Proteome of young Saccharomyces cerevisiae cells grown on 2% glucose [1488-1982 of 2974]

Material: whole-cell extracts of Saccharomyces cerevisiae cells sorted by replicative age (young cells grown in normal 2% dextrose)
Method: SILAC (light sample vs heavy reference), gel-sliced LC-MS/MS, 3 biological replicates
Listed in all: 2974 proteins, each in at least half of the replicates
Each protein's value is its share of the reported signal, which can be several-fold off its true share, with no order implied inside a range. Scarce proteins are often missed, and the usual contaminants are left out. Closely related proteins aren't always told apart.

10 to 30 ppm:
Putative aryl-alcohol dehydrogenase AAD16 (AAD16) [Q02895]; Aspartate aminotransferase, mitochondrial (AAT1) [Q01802]; mRNA cap guanine-N(7) methyltransferase (ABD1) [P32783]; Aminodeoxychorismate synthase (ABZ1) [P37254]; Alcohol dehydrogenase 5 (ADH5) [P38113]; Probable ATP-dependent permease (ADP1) [P25371]; ATPase family gene 2 protein (AFG2) [P32794]; Mitochondrial inner membrane m-AAA protease component YTA10 (AFG3) [P39925]; ADP-ribosylation factor GTPase-activating protein effector protein 2 (AGE2) [P40529]; Apoptosis-inducing factor 1 (AIF1) [P52923]; Probable proline--tRNA ligase, mitochondrial (AIM10) [P39965]; Altered inheritance of mitochondria protein 21 (AIM21) [P40563]; Protein AIM7 (AIM7) [Q12156]; Serine/threonine-protein kinase AKL1 (AKL1) [P38080]; Palmitoyltransferase AKR1 (AKR1) [P39010]; Aldehyde dehydrogenase [NAD(P)+] 1 (ALD2) [P47771]; Dol-P-Man:Man(7)GlcNAc(2)-PP-Dol alpha-1,6-mannosyltransferase (ALG12) [P53730]; Alpha-mannosidase (AMS1) [P22855]; Eukaryotic translation initiation factor 5A-2 (ANB1) [P19211]; DNA damage tolerance protein RHC31 (AOS1) [Q06624]; Actin-like protein ARP8 (ARP8) [Q12386]; Actin-like protein ARP9 (ARP9) [Q05123]; Autophagy-related protein 8 (ATG8) [P38182]; Protein ATP11, mitochondrial (ATP11) [P32453]; Branched-chain-amino-acid aminotransferase, cytosolic (BAT2) [P47176]; Bud emergence protein 1 (BEM1) [P29366]; Protein transport protein BET1 (BET1) [P22804]; Trafficking protein particle complex subunit BET3 (BET3) [P36149]; Ribosome biogenesis protein BMS1 (BMS1) [Q08965]; Kynurenine formamidase (BNA7) [Q04066].
Protein transport protein BOS1 (BOS1) [P25385]; Ribosome biogenesis protein BRX1 (BRX1) [Q08235]; Inhibitory regulator protein BUD2/CLA2 (BUD2) [P33314]; Bud site selection protein 6 (BUD6) [P41697]; Phosphopantothenate--cysteine ligase CAB2 (CAB2) [P40506]; CCR4-associated factor 16 (CAF16) [P43569]; Cap-associated protein CAF20 (CAF20) [P12962]; Centromere-binding protein 1 (CBF1) [P17106]; Cytochrome B pre-mRNA-processing protein 6 (CBP6) [P07253]; Cell division control protein 15 (CDC15) [P27636]; Cell division control protein 24 (CDC24) [P11433]; Cell division control protein 25 (CDC25) [P04821]; Cell division control protein 73 (CDC73) [Q06697]; DNA ligase 1 (CDC9) [P04819]; mRNA-capping enzyme subunit alpha (CEG1) [Q01159]; EKC/KEOPS complex subunit CGI121 (CGI121) [Q03705]; Casein kinase II subunit alpha (CKA1) [P15790]; Casein kinase II subunit beta (CKB1) [P43639]; COX assembly mitochondrial protein 2 (CMC2) [Q3E7A4]; Calcium/calmodulin-dependent protein kinase I (CMK1) [P27466]; Calcineurin subunit B (CNB1) [P25296]; Chaotic nuclear migration protein 67 (CNM67) [P53865]; Cytochrome c oxidase assembly factor 1 (COA1) [P40452]; Conserved oligomeric Golgi complex subunit 4 (COG4) [Q06096]; Conserved oligomeric Golgi complex subunit 6 (COG6) [P53959]; MIOREX complex component 2 (COQ11) [Q05892]; 2-methoxy-6-polyprenyl-1,4-benzoquinol methylase, mitochondrial (COQ5) [P49017]; Ubiquinone biosynthesis protein COQ9, mitochondrial (COQ9) [Q05779]; Cytochrome c oxidase assembly protein COX20, mitochondrial (COX20) [Q04935]; Cytochrome c oxidase subunit 4, mitochondrial (COX4) [P04037].
Calcium permeable stress-gated cation channel 1 (CSC1) [Q06538]; Protein CSF1 (CSF1) [Q12150]; Exosome complex component CSL4 (CSL4) [P53859]; Coupling of ubiquitin conjugation to ER degradation protein 1 (CUE1) [P38428]; Cytochrome c isoform 1 (CYC1) [P00044]; DASH complex subunit DAD2 (DAD2) [P36162]; DOCK-like protein 1 (DCK1) [Q06409]; mRNA-decapping enzyme subunit 1 (DCP1) [Q12517]; Diphosphoinositol polyphosphate phosphohydrolase DDP1 (DDP1) [Q99321]; Dihydrofolate reductase (DFR1) [P07807]; Mitochondrial dicarboxylate transporter (DIC1) [Q06143]; DnaJ-like protein 1 (DJP1) [P40564]; Phospholipid-transporting ATPase DNF2 (DNF2) [Q12675]; Fe-S cluster assembly protein DRE2 (DRE2) [P36152]; Phospholipid-transporting ATPase DRS2 (DRS2) [P39524]; Protein transport protein DSL1 (DSL1) [P53847]; Transcription elongation factor S-II (DST1) [P07273]; Urea amidolyase (DUR1,2) [P32528]; tRNA-dihydrouridine(16/17) synthase [NAD(P)(+)] (DUS1) [P53759]; rRNA-processing protein EBP2 (EBP2) [P36049]; Inactive metallocarboxypeptidase ECM14 (ECM14) [P38836]; UPF0045 protein ECM15 (ECM15) [P35195]; Probable ATP-dependent RNA helicase DHR1 (ECM16) [Q04217]; Protein-lysine N-methyltransferase EFM4 (EFM4) [P40516]; Small ribosomal subunit protein mS47 (EHD3) [P28817]; Elongator complex protein 3 (ELP3) [Q02908]; Elongator complex protein 6 (ELP6) [Q04868]; Endoplasmic reticulum membrane protein complex subunit 10 (EMC10) [Q12025]; ER membrane protein complex subunit 4 (EMC4) [P53073]; Early meiotic induction protein 1 (EMI1) [Q04406].
Ribosome biogenesis protein ENP2 (ENP2) [P48234]; Epsin-1 (ENT1) [Q12518]; Epsin-5 (ENT5) [Q03769]; C-4 methylsterol oxidase ERG25 (ERG25) [P53045]; Ergosterol biosynthetic protein 28 (ERG28) [P40030]; Lanosterol synthase ERG7 (ERG7) [P38604]; ER-derived vesicles protein ERV29 (ERV29) [P53337]; ER-derived vesicles protein ERV41 (ERV41) [Q04651]; Glucan 1,3-beta-glucosidase I/II (EXG1) [P23776]; Glucan 1,3-beta-glucosidase 2 (EXG2) [P52911]; ER export of PMA1 protein 1 (EXP1) [Q07541]; Long-chain-fatty-acid--CoA ligase 3 (FAA3) [P39002]; Fructose-2,6-bisphosphatase (FBP26) [P32604]; Mitochondrial fission 1 protein (FIS1) [P40515]; Flavin carrier protein 2 (FLC2) [P39719]; Peroxisomal hydratase-dehydrogenase-epimerase (FOX2) [Q02207]; Peptidyl-prolyl cis-trans isomerase FPR2 (FPR2) [P32472]; Peptidyl-prolyl cis-trans isomerase (FPR3) [P38911]; ATP-dependent helicase FUN30 (FUN30) [P31380]; Mediator of RNA polymerase II transcription subunit 15 (GAL11) [P19659]; Translation initiation factor eIF2B subunit gamma (GCD1) [P09032]; Translation initiation factor eIF2B subunit delta (GCD2) [P12754]; Translation initiation factor eIF2B subunit beta (GCD7) [P32502]; Translation initiation factor eIF2B subunit alpha (GCN3) [P14741]; Glycogen debranching enzyme (GDB1) [Q06625]; ARF guanine-nucleotide exchange factor 1 (GEA1) [P47102]; ADP-ribosylation factor-binding protein GGA1 (GGA1) [Q06336]; Zinc finger protein GIS2 (GIS2) [P53849]; Protein GLC8 (GLC8) [P41818]; Monothiol glutaredoxin-6 (GRX6) [Q12438].
Monothiol glutaredoxin-7 (GRX7) [P38068]; Glycogen [starch] synthase isoform 1 (GSY1) [P23337]; GTPase-activating protein GYP5 (GYP5) [Q12344]; Histone acetyltransferase type B catalytic subunit (HAT1) [Q12341]; Histone acetyltransferase type B subunit 2 (HAT2) [P39984]; Uroporphyrinogen-III synthase (HEM4) [P06174]; 3-hydroxy-3-methylglutaryl-coenzyme A reductase 2 (HMG2) [P12684]; Choline transporter (HNM1) [P19807]; D-amino-acid N-acetyltransferase HPA3 (HPA3) [P39979]; Casein kinase I homolog HRR25 (HRR25) [P29295]; 12 kDa heat shock protein (HSP12) [P22943]; Homocysteine/cysteine synthase (HSU1) [Q12198]; High-affinity glucose transporter HXT2 (HXT2) [P23585]; Protein ICE2 (ICE2) [P40499]; Isocitrate lyase (ICL1) [P28240]; Intermediate cleaving peptidase 55 (ICP55) [P40051]; Golgin IMH1 (IMH1) [Q06704]; Phosphatidylinositol 4,5-bisphosphate 5-phosphatase INP54 (INP54) [Q08227]; Pre-rRNA-processing protein IPI3 (IPI3) [P53877]; Increased recombination centers protein 22 (IRC22) [P40006]; Cohesin subunit SCC3 (IRR1) [P40541]; tRNA N6-adenosine threonylcarbamoyltransferase (KAE1) [P36132]; Importin subunit beta-5 (KAP114) [P53067]; Serine/threonine-protein kinase KIC1 (KIC1) [P38692]; Beta-glucan synthesis-associated protein KRE6 (KRE6) [P32486]; Cell wall synthesis protein KRE9 (KRE9) [P39005]; KRR1 small subunit processome component (KRR1) [P25586]; Protein KTI12 (KTI12) [P34253]; AP-1 accessory protein LAA1 (LAA1) [P39526]; Lipid droplet hydrolase 1 (LDH1) [P38139].
Exportin-T (LOS1) [P33418]; LAS seventeen-binding protein 1 (LSB1) [P53281]; LAS seventeen-binding protein 3 (LSB3) [P43603]; Large subunit GTPase 1 (LSG1) [P53145]; LSM1-LSM7 complex subunit LSM1 (LSM1) [P47017]; LSM complex subunit LSM3 (LSM3) [P57743]; LSM complex subunit LSM6 (LSM6) [Q06406]; Spindle assembly checkpoint component MAD1 (MAD1) [P40957]; Protein MAK11 (MAK11) [P20484]; Ribosome biogenesis protein MAK21 (MAK21) [Q12176]; Transcription factor MBP1 (MBP1) [P39678]; Sister chromatid cohesion protein 1 (MCD1) [Q12158]; GPI ethanolamine phosphate transferase 1 (MCD4) [P36051]; Minichromosome maintenance protein 5 (MCM5) [P29496]; Putative mitochondrial cysteine synthase (MCY1) [P53206]; Malate dehydrogenase, cytoplasmic (MDH2) [P22133]; MICOS complex subunit MIC10 (MIC10) [Q96VH5]; MICOS complex subunit MIC19 (MIC19) [P43594]; Aspartic proteinase MKC7 (MKC7) [P53379]; Probable alpha-1,6-mannosyltransferase MNN10 (MNN10) [P50108]; Endoplasmic reticulum mannosyl-oligosaccharide 1,2-alpha-mannosidase (MNS1) [P32906]; Mitochondrial peculiar membrane protein 1 (MPM1) [P40364]; U3 small nucleolar RNA-associated protein MPP10 (MPP10) [P47083]; Multiple RNA-binding domain-containing protein 1 (MRD1) [Q06106]; Small ribosomal subunit protein mS43 (MRP1) [P10662]; Small ribosomal subunit protein mS27 (MRP13) [P12686]; Large ribosomal subunit protein bL27m (MRP7) [P12687]; Large ribosomal subunit protein uL10m (MRPL11) [P36521]; Large ribosomal subunit protein mL50 (MRPL13) [Q02204]; Large ribosomal subunit protein mL46 (MRPL17) [P36528].
Large ribosomal subunit protein uL13m (MRPL23) [Q12487]; Large ribosomal subunit protein mL44 (MRPL3) [P36516]; Large ribosomal subunit protein uL30m (MRPL33) [P20084]; Large ribosomal subunit protein bL21m (MRPL49) [P40858]; Large ribosomal subunit protein mL43 (MRPL51) [Q06090]; Small ribosomal subunit protein uS8m (MRPS8) [Q03799]; Aspartate--tRNA ligase, mitochondrial (MSD1) [P15179]; DNA mismatch repair protein MSH1, mitochondrial (MSH1) [P25846]; DNA mismatch repair protein MSH3 (MSH3) [P25336]; DNA mismatch repair protein MSH6 (MSH6) [Q03834]; ATP-dependent RNA helicase MSS116, mitochondrial (MSS116) [P15424]; Protein MUM2 (MUM2) [P38236]; Sorting nexin MVP1 (MVP1) [P40959]; Peptide methionine sulfoxide reductase (MXR1) [P40029]; RNA-binding protein NAB6 (NAB6) [Q03735]; Small ribosomal subunit protein uS4m (NAM9) [P27929]; Negative cofactor 2 complex subunit beta (NCB2) [Q92317]; Cytoplasmic tRNA 2-thiolation protein 2 (NCS2) [P53923]; Cysteine desulfurase, mitochondrial (NFS1) [P25374]; RNA exonuclease NGL2 (NGL2) [Q03264]; Nonsense-mediated mRNA decay protein 5 (NMD5) [P46970]; ATP-dependent (S)-NAD(P)H-hydrate dehydratase (NNR2) [P36059]; Ribosome biogenesis protein 15 (NOP15) [P53927]; Phosphatidylglycerol/phosphatidylinositol transfer protein (NPC2) [Q12408]; Chromatin structure-remodeling complex subunit RSC7 (NPL6) [P32832]; Nitrogen permease reactivator protein (NPR1) [P22211]; NAD-capped RNA hydrolase NPY1 (NPY1) [P53164]; Nicotinamide riboside kinase (NRK1) [P53915]; Ribosome biogenesis protein NSA1 (NSA1) [P53136]; Nucleoporin NUP116/NSP116 (NUP116) [Q02630].
Nucleoporin NUP120 (NUP120) [P35729]; Nucleoporin NUP49/NSP49 (NUP49) [Q02199]; Nucleus-vacuole junction protein 2 (NVJ2) [Q06833]; Vacuolar v-SNARE NYV1 (NYV1) [Q12255]; Mitochondrial oxaloacetate transport protein (OAC1) [P32332]; Tyrosine-protein phosphatase-like protein OCA2 (OCA2) [P53949]; Initiation-specific alpha-1,6-mannosyltransferase (OCH1) [P31755]; Dolichyl-diphosphooligosaccharide--protein glycosyltransferase subunit OST2 (OST2) [P46964]; Dolichyl-diphosphooligosaccharide--protein glycosyltransferase subunit 3 (OST3) [P48439]; Dolichyl-diphosphooligosaccharide--protein glycosyltransferase subunit OST5 (OST5) [Q92316]; RNA polymerase II-associated protein 1 (PAF1) [P38351]; Mitochondrial import inner membrane translocase subunit TIM14 (PAM18) [Q07914]; Poly(A) polymerase (PAP1) [P29468]; PAB1-binding protein 1 (PBP1) [P53297]; Protein PBP4 (PBP4) [Q07362]; Uncharacterized oxidoreductase YNL181W (PBR1) [P53878]; MAP kinase kinase PBS2 (PBS2) [P08018]; Phosphoenolpyruvate carboxykinase (ATP) (PCK1) [P10963]; Phosphatidylinositol transfer protein PDR17 (PDR17) [P53844]; GPI mannosyltransferase 2 subunit PGA1 (PGA1) [P53896]; Phosphatidylglycerol phospholipase C (PGC1) [Q08959]; Inorganic phosphate transporter PHO86 (PHO86) [P46956]; Low-affinity phosphate transporter PHO91 (PHO91) [P27514]; Calcium-transporting ATPase 2 (PMC1) [P38929]; Dolichyl-phosphate-mannose--protein mannosyltransferase 3 (PMT3) [P47190]; ADP-ribose 1''-phosphate phosphatase (POA1) [P38218]; Proteasome chaperone 4 (POC4) [Q12245]; DNA polymerase alpha catalytic subunit A (POL1) [P13382]; DNA polymerase alpha subunit B (POL12) [P38121]; DNA polymerase delta catalytic subunit (POL3) [P15436].
Pore membrane protein of 33 kDa (POM33) [Q12164]; Ribonucleases P/MRP protein subunit POP1 (POP1) [P41812]; Non-selective voltage-gated ion channel 2 (POR2) [P40478]; Inorganic pyrophosphatase, mitochondrial (PPA2) [P28239]; Protein phosphatase methylesterase 1 (PPE1) [P38796]; Serine/threonine-protein phosphatase PP2A-2 catalytic subunit (PPH22/PPH21) [P23595]; Cerevisin (PRB1) [P09232]; Pre-mRNA-splicing factor ATP-dependent RNA helicase PRP22 (PRP22) [P24384]; Ribose-phosphate pyrophosphokinase 2 (PRS2) [P38620]; PMA1 stabilization in the Golgi protein 1 (PSG1) [P36081]; [Pyruvate dehydrogenase [acetyl-transferring]]-phosphatase 1, mitochondrial (PTC5) [Q12511]; Peptidyl-tRNA hydrolase 2 (PTH2) [P34222]; Serine/threonine-protein kinase PTK2/STK2 (PTK2) [P47116]; Membrane protein PTM1 (PTM1) [P32857]; Tyrosine-protein phosphatase 1 (PTP1) [P25044]; Pumilio homology domain family member 4 (PUF4) [P25339]; tRNA pseudouridine synthase 4 (PUS4) [P48567]; Periodic tryptophan protein 2 (PWP2) [P25635]; Peroxisomal long-chain fatty acid import protein 1 (PXA2) [P34230]; Pyruvate kinase 2 (PYK2) [P52489]; Cytochrome b-c1 complex subunit 10, mitochondrial (QCR10) [P37299]; Cytochrome b-c1 complex subunit 6, mitochondrial (QCR6) [P00127]; DNA repair protein RAD10 (RAD10) [P06838]; General transcription and DNA repair factor IIH helicase subunit XPD/RAD3 (RAD3) [P06839]; DNA repair protein RAD50 (RAD50) [P12753]; Protein farnesyltransferase/geranylgeranyltransferase type-1 subunit alpha (RAM2) [P29703]; Rhomboid-type serine protease 2 (RBD2) [Q12270]; Ribosome-interacting GTPase 1 (RBG1) [P39729]; Respiratory supercomplex factor 1, mitochondrial (RCF1) [Q03713]; Regulator of calcineurin 2 (RCN2) [Q12044].
Recyclin-1 (RCY1) [P39531]; Regulation of enolase protein 1 (REE1) [P40893]; Cytoplasmic 60S subunit biogenesis factor REH1 (REH1) [Q06709]; Protein RER1 (RER1) [P25560]; Replication factor A protein 3 (RFA3) [P26755]; Replication factor C subunit 2 (RFC2) [P40348]; Replication factor C subunit 3 (RFC3) [P38629]; Rho-GTPase-activating protein RGD2 (RGD2) [P43556]; Respiratory growth induced protein 1 (RGI1) [P40043]; Riboflavin synthase (RIB5) [P38145]; E3 ubiquitin-protein ligase listerin (RKR1) [Q04781]; Ribosome biogenesis protein RLP24 (RLP24) [Q07915]; mRNA 3'-end-processing protein RNA14 (RNA14) [P25298]; DNA-directed RNA polymerase I subunit RPA49 (RPA49) [Q01080]; DNA-directed RNA polymerase II subunit RPB7 (RPB7) [P34087]; DNA-directed RNA polymerases I and III subunit RPAC2 (RPC19) [P28000]; DNA-directed RNA polymerase III subunit RPC6 (RPC34) [P32910]; Histone deacetylase RPD3 (RPD3) [P32561]; Ribosome production factor 1 (RPF1) [P38805]; Ribosome biogenesis protein RPF2 (RPF2) [P36160]; Large ribosomal subunit protein eL22B (RPL22B) [P56628]; Large ribosomal subunit protein eL39 (RPL39) [P04650]; 26S proteasome regulatory subunit RPN13 (RPN13) [O13563]; DNA-directed RNA polymerases I, II, and III subunit RPABC2 (RPO26) [P20435]; Ribosomal RNA-processing protein 1 (RRP1) [P35178]; Ribosomal RNA-processing protein 14 (RRP14) [P36080]; Exosome complex component RRP46 (RRP46) [P53256]; Ribosome assembly protein 4 (RSA4) [P25382]; Chromatin structure-remodeling complex protein RSC6 (RSC6) [P25632]; Chromatin structure-remodeling complex subunit RSC9 (RSC9) [Q03124].
Small ribosomal subunit protein mS42 (RSM26) [P47141]; Uncharacterized protein RSN1 (RSN1) [Q03516]; Restriction of telomere capping protein 3 (RTC3) [P38804]; Serine/threonine-protein phosphatase 2A 56 kDa regulatory subunit delta isoform (RTS1) [P38903]; tRNA (34-2'-O)-methyltransferase regulator RTT10 (RTT10) [Q08924]; Regulator of Ty1 transposition protein 103 (RTT103) [Q05543]; Histone chaperone RTT106 (RTT106) [P40161]; Sorting assembly machinery 50 kDa subunit (SAM50) [P53969]; SIT4-associating protein SAP185 (SAP185) [P40856]; Protein SCD6 (SCD6) [P45978]; Protein SCO1, mitochondrial (SCO1) [P23833]; Ceramide very long chain fatty acid hydroxylase SCS7 (SCS7) [Q03529]; Protein transport protein SEC22 (SEC22) [P22214]; Protein transport protein SEC39 (SEC39) [Q12745]; Translocation protein SEC62 (SEC62) [P21825]; Translocation protein SEC72 (SEC72) [P39742]; Nucleoporin SEH1 (SEH1) [P53011]; Histone-lysine N-methyltransferase SET5 (SET5) [P38890]; Protein SGM1 (SGM1) [P47166]; RNA-binding protein SGN1 (SGN1) [P40561]; Mediator of RNA polymerase II transcription subunit 16 (SIN4) [P32259]; Phosphopantothenoylcysteine decarboxylase subunit SIS2 (SIS2) [P36024]; Serine/threonine-protein phosphatase PP1-1 (SIT4) [P20604]; Protein SLA2 (SLA2) [P33338]; RQC trigger complex helicase SLH1 (SLH1) [P53327]; Kinetochore protein SLK19 (SLK19) [Q08581]; Phosphatidylinositol 4,5-bisphosphate-binding protein SLM1 (SLM1) [P40485]; Mitogen-activated protein kinase SLT2/MPK1 (SLT2) [Q00772]; Structural maintenance of chromosomes protein 2 (SMC2) [P38989]; Small nuclear ribonucleoprotein Sm D2 (SMD2) [Q06217].
Kinesin-related protein SMY1 (SMY1) [P32364]; Pre-mRNA-splicing factor SNU114 (SNU114) [P36048]; Pyridoxal 5'-phosphate synthase subunit SNZ1 (SNZ1) [Q03148]; 6-phosphogluconolactonase-like protein 1 (SOL1) [P50278]; 6-phosphogluconolactonase 4 (SOL4) [P53315]; Protein SPA2 (SPA2) [P23201]; Spermine synthase SPE4 (SPE4) [Q12455]; Lethal(2) giant larvae protein homolog SRO77 (SRO77) [P38163]; Signal recognition particle receptor subunit alpha homolog (SRP101) [P32916]; Ribosome biogenesis protein SSF2 (SSF2) [Q12153]; MAP kinase kinase kinase SSK2 (SSK2) [P53599]; Protein SST2 (SST2) [P11972]; Dolichyl-diphosphooligosaccharide--protein glycosyltransferase subunit STT3 (STT3) [P39007]; Invertase 2 (SUC2) [P00724]; Protein SUR7 (SUR7) [P54003]; Styryl dye vacuolar localization protein 3 (SVL3) [Q03088]; SWI/SNF complex subunit SWI3 (SWI3) [P32591]; Transcription initiation factor TFIID subunit 11 (TAF11) [Q04226]; SAGA complex/transcription factor TFIID complex subunit TAF6 (TAF6) [P53040]; tRNA acetyltransferase TAN1 (TAN1) [P53072]; tRNA threonylcarbamoyladenosine dehydratase 2 (TCD2) [P36101]; Target of rapamycin complex 1 subunit TCO89 (TCO89) [Q08921]; Transcription initiation factor IIF subunit alpha (TFG1) [P41895]; Eukaryotic initiation factor 4F subunit p130 (TIF4632) [P39936]; Mitochondrial import inner membrane translocase subunit TIM10 (TIM10) [P87108]; Mitochondrial import inner membrane translocase subunit TIM17 (TIM17) [P39515]; Mitochondrial import inner membrane translocase subunit TIM54 (TIM54) [P47045]; Translation machinery-associated protein 22 (TMA22) [P47089]; Trans-aconitate 3-methyltransferase (TMT1) [P32643]; High-affinity nicotinic acid transporter (TNA1) [P53322].
Mitochondrial import receptor subunit TOM20 (TOM20) [P35180]; DNA topoisomerase 2 (TOP2) [P06786]; Polyamine transporter 3 (TPO3) [Q06451]; Polyamine transporter 4 (TPO4) [Q12256]; Putative zinc metalloprotease TRE2 (TRE2) [Q08693]; tRNA ligase (TRL1) [P09880]; tRNA (guanine(10)-N(2))-methyltransferase (TRM11) [Q12463]; Multifunctional methyltransferase subunit TRM112 (TRM112) [P53738]; tRNA (uracil(54)-C(5))-methyltransferase (TRM2) [P33753]; tRNA (uracil-O(2)-)-methyltransferase (TRM44) [Q02648]; tRNA (guanine-N(7)-)-methyltransferase (TRM8) [Q12009]; N-(5'-phosphoribosyl)anthranilate isomerase (TRP1) [P00912]; Pre-rRNA-processing protein TSR2 (TSR2) [Q06672]; 20S rRNA accumulation protein 4 (TSR4) [P25040]; Twinfilin-1 (TWF1) [P53250]; Prephenate dehydrogenase [NADP(+)] (TYR1) [P20049]; Ubiquitin-conjugating enzyme E2 7 (UBC7) [Q02159]; Ubiquitin fusion degradation protein 1 (UFD1) [P53044]; Transcriptional regulatory protein UME1 (UME1) [Q03010]; Nucleolar pre-ribosomal-associated protein 2 (URB2) [P47108]; U3 small nucleolar RNA-associated protein 18 (UTP18) [P40362]; U3 small nucleolar RNA-associated protein 21 (UTP21) [Q06078]; U3 small nucleolar RNA-associated protein 25 (UTP25) [P40498]; U3 small nucleolar RNA-associated protein 4 (UTP4) [Q06679]; Vacuolar morphogenesis protein 7 (VAM7) [P32912]; Vacuolar calcium ion transporter (VCX1) [Q99385]; V0 assembly protein 1 (VOA1) [P53262]; Vacuolar protein sorting-associated protein 29 (VPS29) [P38759]; Vacuolar protein sorting-associated protein 33 (VPS33) [P20795]; Vacuolar protein sorting-associated protein 35 (VPS35) [P34110].
Vacuolar protein sorting-associated protein 41 (VPS41) [P38959]; Vacuolar protein sorting-associated protein 54 (VPS54) [Q12071]; Vacuolar protein sorting-associated protein 75 (VPS75) [P53853]; Vacuolar protein sorting-associated protein 9 (VPS9) [P54787]; Vacuolar protein sorting-associated protein VTA1 (VTA1) [Q06263]; WW domain-containing protein WWM1 (WWM1) [P43582]; Uncharacterized protein YBR085C-A (YBR085C-A) [O43137]; Probable thioesterase YBR096W (YBR096W) [P38256]; UPF0303 protein YBR137W (YBR137W) [P38276]; Casein kinase I homolog 1 (YCK1) [P23291]; Uncharacterized protein YCR016W (YCR016W) [P25617]; UPF0587 protein YCR090C (YCR090C) [P25654]; Uncharacterized ABC transporter ATP-binding protein YDR061W (YDR061W) [Q12298]; Probable gluconokinase (YDR248C) [Q03786]; 5'-deoxynucleotidase YGK1 (YGK1) [P53144]; Uncharacterized protein YGL159W (YGL159W) [P53110]; Uncharacterized protein YGR266W (YGR266W) [P53326]; Putative uncharacterized protein YHR045W (YHR045W) [P38775]; Uncharacterized oxidoreductase YJR096W (YJR096W) [P47137]; Uncharacterized protein YJR142W (YJR142W) [P47173]; Prefoldin subunit 6 (YKE2) [P52553]; Uncharacterized protein YKL063C (YKL063C) [P35725]; Free methionine-R-sulfoxide reductase (YKL069W) [P36088]; Probable intramembrane protease YKL100C (YKL100C) [P34248]; LETM1 domain-containing protein YLH47, mitochondrial (YLH47) [Q06493]; Acyl-protein thioesterase 1 (YLR118C) [Q12354]; Putative uncharacterized protein YLR173W (YLR173W) [Q06247]; Uncharacterized protein YLR257W (YLR257W) [Q06146]; Putative ATP-dependent RNA helicase YLR419W (YLR419W) [Q06698]; Uncharacterized membrane protein YML131W (YML131W) [Q03102].
UPF0659 protein YMR090W (YMR090W) [Q04304]; Uncharacterized protein YMR130W (YMR130W) [Q04223]; Alpha-ketoglutarate dehydrogenase subunit 4, mitochondrial (YMR31) [P19955]; Uncharacterized protein YNL050C (YNL050C) [P53952]; Uncharacterized protein YOR020W-A (YOR020W-A) [Q3E824]; Oligomycin resistance ATP-dependent permease YOR1 (YOR1) [P53049]; Uncharacterized hydrolase YOR131C (YOR131C) [Q12486]; Serine/threonine-protein kinase YPK2/YKR2 (YPK2) [P18961]; Cargo-transport protein YPP1 (YPP1) [P46951]; Lipid droplet-associated triacylglycerol lipase (YPR147C) [Q06522]; GTP-binding protein YPT10 (YPT10) [P38146]; ATPase histone chaperone YTA7 (YTA7) [P40340]; Ubiquitin carboxyl-terminal hydrolase YUH1 (YUH1) [P35127]; Tyrosine-protein phosphatase YVH1 (YVH1) [Q02256]; Mitochondrial protein import protein ZIM17 (ZIM17) [P42844]; Protein ZPS1 (ZPS1) [Q12512]; Zinc-regulated transporter 2 (ZRT2) [Q12436].

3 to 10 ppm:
Histone chaperone ASF1 (ASF1) [P32447]; Protein ATP12, mitochondrial (ATP12) [P22135]; ATP synthase subunit H, mitochondrial (ATP14) [Q12349]; Protein BIM1 (BIM1) [P40013]; Protein CCC1 (CCC1) [P47818]; Cell wall mannoprotein CIS3 (CIS3) [P47001]; Cytochrome c oxidase subunit 8, mitochondrial (COX8) [P04039]; Cytochrome c oxidase subunit 9, mitochondrial (COX9) [P07255]; DOA4-independent degradation protein 4 (DID4) [P36108]; DNA polymerase epsilon subunit D (DPB4) [Q04603]; 2-(3-amino-3-carboxypropyl)histidine synthase subunit 1 (DPH1) [P40487]; Enhancer of mRNA-decapping protein 3 (EDC3) [P39998]; Protein ERP5 (ERP5) [P38819]; RNA polymerase II subunit A C-terminal domain phosphatase (FCP1) [Q03254]; Protein FMP32, mitochondrial (FMP32) [P43557]; Family of serine hydrolases 2 (FSH2) [Q05015]; Plasma membrane iron permease (FTR1) [P40088]; tRNA (adenine(58)-N(1))-methyltransferase non-catalytic subunit TRM6 (GCD10) [P41814]; Glutaredoxin-8 (GRX8) [Q05926]; Protein HLJ1 (HLJ1) [P48353]; DNA mismatch repair protein HSM3 (HSM3) [P38348]; Large ribosomal subunit protein mL49 (IMG2) [P25642]; DNA replication licensing factor MCM7 (MCM7) [P38132]; Adenylyl-sulfate kinase (MET14) [Q02196]; MICOS subunit MIC26 (MIC26) [P50087]; NPC intracellular sterol transporter 1-related protein 1 (NCR1) [Q12200]; Non-histone chromosomal protein 6A (NHP6A) [P11632]; Phosphatidyl-N-methylethanolamine N-methyltransferase (OPI3) [P05375].
ATP-dependent permease PDR12 (PDR12) [Q02785]; Nicotinamide mononucleotide adenylyltransferase (POF1) [P25576]; RHO GTPase-activating protein RGD1 (RGD1) [P38339]; Mediator of RNA polymerase II transcription subunit 14 (RGR1) [P19263]; Pre-rRNA-processing protein RIX1 (RIX1) [P38883]; Ribosomal lysine N-methyltransferase 1 (RKM1) [Q08961]; Ribosomal RNA-processing protein 12 (RRP12) [Q12754]; Exosome complex component RRP45 (RRP45) [Q05636]; Restriction of telomere capping protein 5 (RTC5) [Q12108]; NEDD8-like protein RUB1 (RUB1) [Q03919]; Guanine nucleotide-exchange factor SEC12 (SEC12) [P11655]; SWI5-dependent HO expression protein 2 (SHE2) [P36068]; SWI5-dependent HO expression protein 4 (SHE4) [P51534]; Protein SLM4 (SLM4) [P38247]; Ornithine decarboxylase (SPE1) [P08432]; Signal recognition particle subunit SRP72 (SRP72) [P38688]; Protein STU2 (STU2) [P46675]; tRNA threonylcarbamoyladenosine dehydratase 1 (TCD1) [P38756]; Mitochondrial import inner membrane translocase subunit TIM21 (TIM21) [P53220]; Ubiquitin carboxyl-terminal hydrolase 1 (UBP1) [P25037]; UBX domain-containing protein 4 (UBX4) [P54730]; Vacuolar protein-sorting-associated protein 24 (VPS24) [P36095]; Growth regulation protein (WHI2) [P12611]; YAP1-binding protein 1 (YBP1) [P38315]; Uncharacterized protein YDL157C, mitochondrial (YDL157C) [Q12082]; Uncharacterized protein YDR391C (YDR391C) [Q04170]; Uncharacterized protein YDR476C (YDR476C) [Q03362]; Uncharacterized protein YMR209C (YMR209C) [Q03648].
Uncharacterized protein YOR238W (YOR238W) [Q08634]; Uncharacterized protein YOR289W (YOR289W) [Q12012].